Title: rpa1 (Replication protein A 70 kDa DNA-binding subunit), Danio rerio [Q6NY74]

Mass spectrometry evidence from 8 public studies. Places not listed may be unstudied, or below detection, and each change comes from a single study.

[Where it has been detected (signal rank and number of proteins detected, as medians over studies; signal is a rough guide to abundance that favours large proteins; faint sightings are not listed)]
- sperm | #570 of 4700 (1 study)
- PAC2 cells | #670 of 6400 (1 study)
- embryo | #720 of 5700 (2 studies, 200 to 1200)
- larval trunk | #880 of 5700 (1 study)
- retina | #560 of 1300 (1 study)
- endothelial cells | #1100 of 2000 (1 study)
- atrium | #2600 of 5300 (1 study)
- ventricle | #3000 of 5000 (1 study)

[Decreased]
- zebrafish PAC2 embryonic cell line cultured cells; day 14 (stationary phase) vs day 8 (exponential phase): 1.5-fold (n=4)
- zebrafish PAC2 embryonic cell line cultured cells; day 28 (late stationary phase) vs day 4 (early exponential phase): 3.7-fold (n=3)
- zebrafish PAC2 embryonic cell line cultured cells; day 18 (early stationary phase) vs day 7 (mid-exponential phase): 3.1-fold (n=3)